Title: Caenorhabditis elegans rsa-1, Serine/threonine-protein phosphatase 2A regulatory subunit rsa-1 [O02217]

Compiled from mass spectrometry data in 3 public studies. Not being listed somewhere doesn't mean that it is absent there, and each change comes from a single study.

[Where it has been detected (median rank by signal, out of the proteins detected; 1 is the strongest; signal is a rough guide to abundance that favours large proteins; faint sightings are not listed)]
whole organism; #2400 of 5300 (1 study)
whole animal; #3300 of 6000 (1 study)

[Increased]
day 6 vs day 0, wild type [insoluble protein aggregates from Caenorhabditis elegans]: 2.4x (n=3)